# Drosophila melanogaster Endoplasmic reticulum transmembrane protein (CG13887)

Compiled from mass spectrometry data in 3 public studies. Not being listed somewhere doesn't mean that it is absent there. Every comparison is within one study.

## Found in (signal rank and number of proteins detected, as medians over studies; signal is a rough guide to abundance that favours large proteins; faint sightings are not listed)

• male accessory gland: rank 380 of 1500 (1 study)
• female reproductive tract: rank 730 of 1700 (1 study)

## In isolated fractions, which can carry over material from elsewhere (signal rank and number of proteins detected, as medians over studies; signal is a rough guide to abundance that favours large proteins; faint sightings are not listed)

• S2 cells, lipid droplets: rank 71 of 4100 (1 study)
• embryo, nucleus: rank 650 of 3600 (1 study)